DDT domain-containing protein PTM (PTM) in Arabidopsis thaliana

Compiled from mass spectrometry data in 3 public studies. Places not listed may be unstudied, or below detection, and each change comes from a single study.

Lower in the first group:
carbon starvation vs control with carbon, in Arabidopsis thaliana Col-0 plants: 2.6x (n=4)

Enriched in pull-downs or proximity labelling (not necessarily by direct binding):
YFP-RH3 pull-down vs untransformed control, Pst DC3000 hrcC- inoculated, in anti-GFP pull-downs from leaves of adult Arabidopsis thaliana plants inoculated with Pseudomonas syringae pv. tomato DC3000 hrcC-: quantified only in RH3 hrcC- (n=3)
YFP-RH3 pull-down vs untransformed control, Pst DC3000 (HopZ1a) inoculated, in anti-GFP pull-downs from leaves of adult Arabidopsis thaliana plants inoculated with Pseudomonas syringae pv. tomato DC3000 (HopZ1a): quantified only in RH3 HopZ1a (n=3)
AP1 pull-down vs YFP alone, in GFP-trap pull-downs from nuclei of Arabidopsis thaliana shoot tissue: 9.1x (n=3)
CHR4 pull-down vs YFP alone, in GFP-trap pull-downs from nuclei of Arabidopsis thaliana shoot tissue: 87x (n=3)